cct6a.S MGC81949 protein, Xenopus laevis

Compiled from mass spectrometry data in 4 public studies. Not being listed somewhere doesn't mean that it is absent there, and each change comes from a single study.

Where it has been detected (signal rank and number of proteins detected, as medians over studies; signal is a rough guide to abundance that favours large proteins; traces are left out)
• oocytes: no. 340 of 5100 (1 study)
• D11 blastomere: no. 120 of 430 (1 study)
• animal cap blastomeres: no. 210 of 740 (1 study)

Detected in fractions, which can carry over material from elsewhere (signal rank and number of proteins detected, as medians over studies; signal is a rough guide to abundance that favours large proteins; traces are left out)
• egg extract, sucrose gradient fraction: no. 170 of 2000 (1 study)